PPME1, Protein phosphatase methylesterase 1 in Homo sapiens (entries 1 to 237 of 948)

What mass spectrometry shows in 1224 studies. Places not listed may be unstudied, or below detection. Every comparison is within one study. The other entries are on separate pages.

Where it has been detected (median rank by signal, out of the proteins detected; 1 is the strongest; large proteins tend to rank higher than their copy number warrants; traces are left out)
  H226 cells [no. 150 of 3100 (1 study)]
  cholangiocytes [no. 360 of 7500 (1 study)]
  OVCAR-8 cells [no. 340 of 6000 (3 studies, 42 to 1000)]
  reticulocytes [no. 160 of 1200 (1 study)]
  triple-negative breast cancer cells [no. 230 of 2300 (1 study)]
  giant cell tumor of bone cells [no. 410 of 7000 (1 study)]
  bone marrow reticulocytes [no. 220 of 1700 (1 study)]
  mesangial cells [no. 430 of 6800 (1 study)]
  kidney endothelial cells [no. 490 of 8500 (1 study)]
  lung endothelial cells [no. 490 of 8500 (1 study)]
  brain endothelial cells [no. 520 of 8500 (1 study)]
  liver endothelial cells [no. 530 of 8400 (1 study)]
  blood outgrowth endothelial cells [no. 530 of 8300 (1 study)]
  osteosarcoma cells [no. 490 of 7100 (1 study)]
  cultured breast cell line [no. 490 of 6900 (1 study)]
  NCI-H660 cells [no. 580 of 9500 (1 study)]
  RCC4 cells [no. 480 of 6300 (1 study)]
  cardiac endothelial cells [no. 560 of 8400 (1 study)]
  ARPE-19 cells [no. 510 of 6600 (2 studies, 380 to 630)]
  A1847 cells [no. 430 of 4400 (1 study)]
  SCaBER cells [no. 490 of 5400 (1 study)]
  HUVEC-CS cells [no. 520 of 5900 (1 study)]
  LX-2 cells [no. 580 of 7300 (2 studies, 140 to 1000)]
  Caki-1 cells [no. 330 of 2300 (2 studies, 220 to 440)]
  CHME3 cells [no. 420 of 3800 (1 study)]
  kidney tubular epithelial cells [no. 690 of 9200 (1 study)]
  iPSC-derived dopaminergic neurons [no. 680 of 8800 (1 study)]
  iPSC-derived myoblasts [no. 560 of 5700 (1 study)]
  MDA-MB-231-LM2 cells [no. 560 of 5600 (1 study)]
  mesenchymal stem cells [no. 600 of 6300 (3 studies, 580 to 900)]
  SK-MEL-2 cells [no. 620 of 6600 (1 study)]
  KBM-7 cells [no. 690 of 7500 (1 study)]
  double-positive cells [no. 640 of 5800 (1 study)]
  ovarian clear cell carcinoma cells [no. 660 of 6100 (1 study)]
  LN-18 cells [no. 400 of 2300 (1 study)]
  TT cells [no. 770 of 8100 (1 study)]
  COR-L24 cells [no. 790 of 8500 (1 study)]
  menstrual blood-derived mesenchymal stem cells [no. 310 of 1300 (1 study)]
  neurons [no. 660 of 5800 (1 study)]
  dentate gyrus [no. 610 of 4900 (1 study)]
  HaCaT cells (Homo sapiens with Human alphaherpesvirus 1) [no. 680 of 5800 (1 study)]
  podocytes [no. 470 of 2700 (2 studies, 420 to 520)]
  QBI-293 cells [no. 760 of 7000 (1 study)]
  MEG-01 cells [no. 780 of 7300 (2 studies, 760 to 790)]
  SW480 cells [no. 740 of 6500 (9 studies, middle half 490 to 1100)]
  HMC3 cells [no. 840 of 8100 (2 studies, 350 to 1300)]
  iPSC-derived midbrain progenitor cells [no. 760 of 6700 (1 study)]
  cervical squamous cell carcinoma cells [no. 770 of 6300 (1 study)]
  BLM cells [no. 870 of 7700 (1 study)]
  blood [no. 450 of 2000 (2 studies, 400 to 510)]
  neural stem cells [no. 940 of 8400 (2 studies, 910 to 970)]
  ABC-1 cells [no. 600 of 3300 (1 study)]
  red blood cells [no. 300 of 840 (3 studies, 290 to 300)]
  medulloblastoma tumor [no. 950 of 8300 (1 study)]
  Merkel cell carcinoma xenograft tumor (Homo sapiens with Mus musculus) [no. 1100 of 11000 (1 study)]
  BT-474 cells [no. 800 of 5800 (4 studies, 370 to 1500)]
  H1299 cells [no. 920 of 7300 (3 studies, 450 to 2500)]
  HFFF2 cells [no. 880 of 6700 (1 study)]
  iPSC-derived cortical neurons [no. 800 of 5500 (2 studies, 650 to 940)]
  HPNE cells [no. 760 of 4900 (1 study)]
  telencephalic organoids [no. 830 of 5900 (1 study)]
  HFFF-TERT fibroblasts (Homo sapiens with Human betaherpesvirus 5) [no. 910 of 7000 (2 studies, 820 to 1000)]
  hippocampal graft (Homo sapiens with Mus musculus) [no. 950 of 7600 (1 study)]
  pancreatic stellate cells [no. 720 of 4200 (1 study)]
  A375 cells [no. 820 of 5500 (15 studies, middle half 760 to 1300)]
  A549-hACE2 cells (Homo sapiens with Severe acute respiratory syndrome coronavirus 2) [no. 910 of 6700 (1 study)]
  T24 cells [no. 610 of 3000 (3 studies, 580 to 730)]
  HFFF-TERT fibroblasts (Homo sapiens with Vaccinia virus) [no. 930 of 6900 (2 studies, 800 to 1100)]
  DAOY cells [no. 870 of 5900 (2 studies, 550 to 1200)]
  A549-hACE2 cells [no. 930 of 6700 (1 study)]
  THP-1 macrophages (Homo sapiens with Vaccinia virus) [no. 970 of 7200 (1 study)]
  bladder cancer cell lines [no. 800 of 4900 (1 study)]
  LS1034 cells [no. 1000 of 7900 (1 study)]
  OV81.2 cells [no. 980 of 7200 (1 study)]
  mammary xenograft tumor (Homo sapiens with Mus musculus) [no. 1000 of 8100 (1 study)]
  SUIT-2.028 cells [no. 480 of 1700 (1 study)]
  BEAS-2B cells [no. 840 of 5100 (2 studies, 450 to 1200)]
  Ewing sarcoma cells [no. 1000 of 7300 (1 study)]
  MNT-1 cells [no. 900 of 5800 (2 studies, 720 to 1100)]
  HFFF-TERT fibroblasts [no. 990 of 6900 (2 studies, 940 to 1000)]
  cortical plate [no. 610 of 2600 (1 study)]
  pelvis [no. 880 of 5400 (1 study)]
  SNU-387 cells [no. 960 of 6300 (2 studies, 920 to 990)]
  A673 cells [no. 930 of 5900 (2 studies, 920 to 940)]
  Caco-2 cells [no. 860 of 4900 (6 studies, 760 to 1100)]
  placenta barrier model [no. 1000 of 7000 (1 study)]
  UMRC-2 cells [no. 600 of 2400 (1 study)]
  glioblastoma stem cells [no. 720 of 3400 (1 study)]
  dorsolateral prefrontal cortex [no. 660 of 2800 (1 study)]
  ACHN cells [no. 730 of 3400 (1 study)]
  mammary epithelial and breast cancer cell lines [no. 820 of 4300 (1 study)]
  iPSC-derived neurons [no. 1000 of 6800 (6 studies, 590 to 1600)]
  NALM-6 cells [no. 1100 of 8100 (1 study)]
  iPSC-derived neural cells [no. 1100 of 8300 (1 study)]
  SNU-C5 cells (Homo sapiens with Escherichia coli) [no. 1200 of 9100 (1 study)]
  medulloblastoma [no. 1100 of 7700 (2 studies, 920 to 1300)]
  vertebra [no. 970 of 5700 (1 study)]
  GP2d cells [no. 1000 of 6200 (1 study)]
  RKO cells [no. 930 of 5200 (9 studies, middle half 880 to 1300)]
  MKL-1 cells (Homo sapiens with Merkel cell polyomavirus) [no. 800 of 3900 (1 study)]
  A549 cells (Homo sapiens with Simian adenovirus Y25 with Severe acute respiratory syndrome coronavirus 2) [no. 1000 of 6400 (1 study)]
  HEK293A cells [no. 860 of 4400 (1 study)]
  substantia nigra [no. 900 of 4800 (3 studies, 620 to 1000)]
  iPSC-derived neuronal cells [no. 1100 of 7600 (1 study)]
  EA.hy926 cells [no. 1200 of 7900 (2 studies, 1000 to 1300)]
  dermal microvascular endothelial cells [no. 1100 of 6700 (2 studies, 440 to 1700)]
  MDA-MB-468 cells [no. 990 of 5600 (5 studies, 270 to 1300)]
  T47D cells [no. 860 of 4300 (8 studies, middle half 660 to 1100)]
  Ewing sarcoma xenograft tumors (Homo sapiens with Mus musculus) [no. 990 of 5600 (1 study)]
  NCH82 cells [no. 670 of 2600 (1 study)]
  temporal lobe [no. 810 of 3800 (1 study)]
  Caco-2 cells (Homo sapiens with Severe acute respiratory syndrome coronavirus 2) [no. 950 of 5100 (4 studies, 790 to 1100)]
  SCC61 cells [no. 770 of 3300 (1 study)]
  DU145 cells [no. 1100 of 6200 (2 studies, 680 to 1400)]
  colon cancer cells [no. 1100 of 6100 (1 study)]
  JSQ-3 cells [no. 770 of 3300 (1 study)]
  skull bone marrow [no. 900 of 4300 (1 study)]
  SNU-C5 cells [no. 1200 of 8000 (1 study)]
  MFM223 and MDA-MB-231 cells [no. 1100 of 6900 (1 study)]
  NBL-S cells [no. 850 of 3900 (1 study)]
  fibroblasts (Homo sapiens with human cytomegalovirus) [no. 1100 of 6600 (1 study)]
  A2780 cells [no. 1100 of 6100 (4 studies, 680 to 2200)]
  vertebra bone marrow [no. 1000 of 5400 (1 study)]
  OCI-Ly1 cells [no. 1200 of 7900 (1 study)]
  NCI-H1650 cells [no. 800 of 3300 (1 study)]
  cerebral cortex [no. 1000 of 5500 (5 studies, 640 to 1100)]
  premotor cortex [no. 840 of 3700 (1 study)]
  SH-SY5Y cells [no. 1200 of 7100 (16 studies, middle half 890 to 1300)]
  H441 cells [no. 1200 of 7600 (3 studies, 1100 to 1900)]
  intervertebral disc [no. 520 of 1400 (1 study)]
  iPSC-derived endothelial cells [no. 1100 of 6700 (1 study)]
  trophoblast stem cells [no. 1000 of 5200 (2 studies, 800 to 1200)]
  HCC1937 cells [no. 900 of 4100 (1 study)]
  SK-N-BE(2) cells [no. 1100 of 6600 (2 studies, 1100 to 1200)]
  iPSC-derived astrocytes (Homo sapiens with JC polyomavirus) [no. 1200 of 7600 (1 study)]
  temporal cortex [no. 990 of 4800 (2 studies, 740 to 1200)]
  SK-N-BE(2) cells (Homo sapiens with Human alphaherpesvirus 3) [no. 1100 of 5600 (1 study)]
  hair shaft [no. 300 of 440 (1 study)]
  prostate cancer organoids [no. 1200 of 7100 (1 study)]
  A375R cells [no. 1100 of 5600 (1 study)]
  1321N1 cells [no. 1500 of 11000 (1 study)]
  iPSC-derived midbrain dopaminergic neurons [no. 1200 of 6800 (2 studies)]
  JJN-3 cells [no. 1300 of 8400 (1 study)]
  skin organoid epidermis [no. 1200 of 7100 (1 study)]
  MRC-5 cells (Homo sapiens with Simian adenovirus Y25 with Severe acute respiratory syndrome coronavirus 2) [no. 1100 of 5900 (1 study)]
  K562 cells [no. 1100 of 5900 (23 studies, middle half 920 to 1400)]
  NT2 cells [no. 1100 of 6100 (2 studies, 1100 to 1200)]
  SK-N-SH cells (Homo sapiens with West Nile virus) [no. 830 of 3200 (1 study)]
  cultured adipocytes [no. 1100 of 6000 (1 study)]
  PNT1A cells [no. 1100 of 5300 (1 study)]
  A549 cells [no. 1200 of 6200 (29 studies, middle half 930 to 1500)]
  T-ALL cells [no. 1300 of 7500 (1 study)]
  WaGa cells (Homo sapiens with Merkel cell polyomavirus) [no. 960 of 4200 (1 study)]
  low-grade serous ovarian carcinoma cell lines [no. 1100 of 5500 (1 study)]
  IMR-90 cells [no. 1300 of 7500 (1 study)]
  lymphoma cell lines [no. 1400 of 9100 (1 study)]
  fibroblasts (Homo sapiens with Murine respirovirus) [no. 1300 of 7300 (1 study)]
  Panc-1 cells [no. 1100 of 5600 (8 studies, middle half 750 to 1200)]
  PSN1 cells [no. 1400 of 8900 (1 study)]
  HaCaT cells [no. 1000 of 4900 (6 studies, 660 to 1400)]
  C-28/I2 cells [no. 940 of 3800 (1 study)]
  myoblasts (Homo sapiens with Zika virus) [no. 870 of 3300 (1 study)]
  skull [no. 1000 of 4200 (2 studies)]
  neural progenitor cells [no. 1200 of 5700 (5 studies, 820 to 2000)]
  bone marrow mesenchymal stem cells [no. 970 of 4000 (3 studies, 600 to 1800)]
  patient-derived glioblastoma cells [no. 990 of 4100 (1 study)]
  SW620 cells [no. 1300 of 6700 (4 studies, 1200 to 1700)]
  SK-N-SH cells (Homo sapiens with Japanese encephalitis virus) [no. 880 of 3200 (1 study)]
  cultured cancer cells [no. 1400 of 8300 (1 study)]
  cerebral thrombus [no. 360 of 530 (1 study)]
  BJ-5ta cells [no. 1300 of 6400 (1 study)]
  A549-ACE2 cells (Homo sapiens with Severe acute respiratory syndrome-related coronavirus) [no. 1200 of 5700 (1 study)]
  HUVEC [no. 1300 of 6500 (5 studies, 590 to 2100)]
  OECM-1 cells [no. 1300 of 6700 (1 study)]
  SK-N-SH cells (Homo sapiens with Severe acute respiratory syndrome coronavirus 2) [no. 1100 of 4600 (1 study)]
  cancer-associated fibroblasts [no. 1300 of 6700 (2 studies, 1100 to 1500)]
  SK-MEL-147 cells [no. 1400 of 8000 (1 study)]
  cardiac fibroblasts [no. 910 of 3200 (2 studies, 330 to 1500)]
  LUHMES cells [no. 1100 of 4700 (2 studies)]
  MDA-MB-231 cells [no. 1100 of 4500 (37 studies, middle half 760 to 1400)]
  HAP1 cells [no. 1400 of 7100 (11 studies, middle half 980 to 1700)]
  LP-1 cells [no. 1500 of 8100 (1 study)]
  MOLT-4 cells [no. 1200 of 5600 (2 studies, 1100 to 1300)]
  PC-3 cells [no. 1200 of 5800 (10 studies, middle half 960 to 1400)]
  SaOS-2 cells [no. 1200 of 5400 (2 studies, 590 to 1800)]
  MEL202 R625G-DEG cells [no. 1500 of 7900 (1 study)]
  SW1990 cells [no. 1400 of 7000 (1 study)]
  hepatic stellate cells [no. 1300 of 6400 (1 study)]
  urothelial cells [no. 1400 of 7500 (1 study)]
  SU-DIPGXIII cells [no. 850 of 2600 (1 study)]
  LNCaP cells [no. 1300 of 6000 (7 studies, 660 to 1500)]
  hESC-derived organoids [no. 1400 of 7200 (1 study)]
  SUM159PT cells [no. 1300 of 5600 (5 studies, 660 to 1500)]
  HFFF2 cells (Homo sapiens with Human betaherpesvirus 5) [no. 1400 of 6800 (1 study)]
  A549 cells (Homo sapiens with Influenza A virus) [no. 1400 of 7100 (4 studies, 1300 to 1700)]
  frontal cortex [no. 1000 of 3500 (6 studies, 740 to 1600)]
  myoblasts [no. 870 of 2700 (2 studies, 860 to 880)]
  neuroblastoma cells [no. 870 of 2700 (2 studies, 850 to 900)]
  NCI-H838 cells [no. 940 of 3100 (1 study)]
  HCT116 cells [no. 1200 of 5100 (34 studies, middle half 1000 to 1400)]
  MIA PaCa-2 cells [no. 1200 of 5200 (12 studies, middle half 1100 to 1500)]
  NCI-H1568 cells [no. 1400 of 7200 (1 study)]
  Caki-2 cells [no. 970 of 3300 (1 study)]
  1BR3-hTERT cells [no. 1500 of 7400 (1 study)]
  aortic endothelial cells [no. 1300 of 6100 (2 studies, 590 to 2100)]
  SK-N-BE(2)-C cells [no. 1200 of 4700 (1 study)]
  urothelial cells (Homo sapiens with BK polyomavirus) [no. 1500 of 7500 (1 study)]
  pancreatic cancer cells [no. 1400 of 6300 (3 studies, 1300 to 1600)]
  brain organoids (Homo sapiens with Oropouche virus) [no. 1200 of 5200 (1 study)]
  PeTa cells [no. 1000 of 3700 (1 study)]
  surgical drain fluid [no. 710 of 1700 (1 study)]
  hippocampus [no. 1100 of 4100 (4 studies, 760 to 1800)]
  KYSE-270 cells [no. 1600 of 8300 (1 study)]
  dermal fibroblasts [no. 1300 of 5700 (9 studies, middle half 1300 to 1400)]
  skin tumor [no. 1400 of 6500 (1 study)]
  testis [no. 1300 of 5700 (1 study)]
  cortical organoids [no. 1200 of 4900 (4 studies, 720 to 1700)]
  AC16 cells [no. 1400 of 6500 (2 studies, 1300 to 1400)]
  MDA-MB-415 cells [no. 1100 of 4000 (1 study)]
  MOLM-13 cells [no. 1300 of 5800 (3 studies, 1100 to 3000)]
  MelJuSo cells [no. 1200 of 5000 (2 studies, 1100 to 1400)]
  HK-2 cells [no. 1200 of 4600 (2 studies, 650 to 1700)]
  kidney tubulointerstitium [no. 1400 of 6800 (1 study)]
  tumor [no. 1400 of 6200 (1 study)]
  HT-29 cells [no. 1500 of 7500 (5 studies, 940 to 1900)]
  SW480 and SW620 cells [no. 1100 of 3700 (1 study)]
  pelvis bone marrow [no. 1300 of 5500 (1 study)]
  OPM-2 cells [no. 1600 of 8100 (1 study)]
  U2OS cells [no. 1200 of 4800 (20 studies, middle half 810 to 1600)]
  HEK293T cells [no. 1300 of 5500 (41 studies, middle half 1100 to 1700)]
  astrocytes [no. 1100 of 4000 (3 studies, 1000 to 1500)]
  cerebral organoids [no. 1300 of 5700 (8 studies, middle half 1100 to 1700)]
  NCI-H292 cells [no. 800 of 2000 (1 study)]
  WPMY-1 cells [no. 980 of 3100 (1 study)]
  SK-MEL-239 cells [no. 1200 of 4700 (1 study)]
  parietal cortex [no. 1100 of 3700 (1 study)]
  KM12C cells [no. 1500 of 6800 (1 study)]